# TG 16:0_18:0_20:0

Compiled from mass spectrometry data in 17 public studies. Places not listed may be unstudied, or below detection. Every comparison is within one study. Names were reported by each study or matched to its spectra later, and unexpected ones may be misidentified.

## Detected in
- blood plasma (Homo sapiens) [2 studies]
- blood plasma (Mus musculus) [2 studies]
- basal ganglia (Mus musculus) [2 studies]
- cerebellum (Mus musculus) [2 studies]
- cerebral cortex (Mus musculus) [2 studies]
- hippocampus (Mus musculus) [2 studies]
- hypothalamus (Mus musculus) [2 studies]
- medulla (Mus musculus) [2 studies]
- midbrain (Mus musculus) [2 studies]
- olfactory bulb (Mus musculus) [2 studies]
- pons (Mus musculus) [2 studies]
- thalamus (Mus musculus) [2 studies]
- 17CM98 cells (Canis lupus familiaris) [1 study]
- Abram cells (Canis lupus familiaris) [1 study]
- Angus cells (Canis lupus familiaris) [1 study]
- Bliley cells (Canis lupus familiaris) [1 study]
- C2 cells (Canis lupus familiaris) [1 study]
- CML10C2 cells (Canis lupus familiaris) [1 study]
- CML6M cells (Canis lupus familiaris) [1 study]
- CMT12 cells (Canis lupus familiaris) [1 study]
- CMT27 cells (Canis lupus familiaris) [1 study]
- CTAC cells (Canis lupus familiaris) [1 study]
- Cindy-HSA cells (Canis lupus familiaris) [1 study]
- D17 cells (Canis lupus familiaris) [1 study]
- DH82 cells (Canis lupus familiaris) [1 study]
- Den-HSA cells (Canis lupus familiaris) [1 study]
- Gracie cells (Canis lupus familiaris) [1 study]
- HMPOS cells (Canis lupus familiaris) [1 study]
- Jones cells (Canis lupus familiaris) [1 study]
- Kinsey cells (Canis lupus familiaris) [1 study]
- McKinley cells (Canis lupus familiaris) [1 study]
- Moresco cells (Canis lupus familiaris) [1 study]
- Nike cells (Canis lupus familiaris) [1 study]
- OS24 cells (Canis lupus familiaris) [1 study]
- OSA8 cells (Canis lupus familiaris) [1 study]
- PARKS cells (Canis lupus familiaris) [1 study]
- SB cells (Canis lupus familiaris) [1 study]
- STSA-1 cells (Canis lupus familiaris) [1 study]
- Tyler1 cells (Canis lupus familiaris) [1 study]
- Tyler2 cells (Canis lupus familiaris) [1 study]
- whole body (Haemonchus contortus) [1 study]
- HCT116 spheroids (Homo sapiens) [1 study]
- HT-29 spheroids (Homo sapiens) [1 study]
- MIA PaCa-2 cells (Homo sapiens) [1 study]
- PANC-1 cells (Homo sapiens) [1 study]
- adrenal gland (Mus musculus) [1 study]
- brown adipose tissue (Mus musculus) [1 study]
- kidney (Mus musculus) [1 study]
- small intestine (Mus musculus) [1 study]
- blood serum (Mus musculus) [1 study]
- liver (Mus musculus) [1 study]
- CD8+ T cells (Mus musculus) [1 study]
- pancreatic tumor cancer cells (Mus musculus) [1 study]
- perigonadal white adipose tissue (Mus musculus) [1 study]

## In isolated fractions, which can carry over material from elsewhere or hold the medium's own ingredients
- endothelial cells, extracellular vesicles (Mus musculus) [1 study]
- blood plasma, lipoprotein fractions (Mus musculus) [1 study]

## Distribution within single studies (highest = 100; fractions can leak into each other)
- Mus musculus: cerebral cortex 100, basal ganglia 97, olfactory bulb 91, midbrain 83, down to pons 45

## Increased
- adipocyte-specific HSL knockout vs control [perigonadal white adipose tissue of adult mice]: 1.6× (n=4)

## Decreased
- Fads2 knockout vs wild type [brown adipose tissue of 8-10 week old male C57BL/6J mice]: 2.5× (n=3)

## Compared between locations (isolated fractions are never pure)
- cerebellum vs cerebral cortex [brain regions of 92-week-old wild-type C57BL/6N mice]: 1.8× lower (n=16)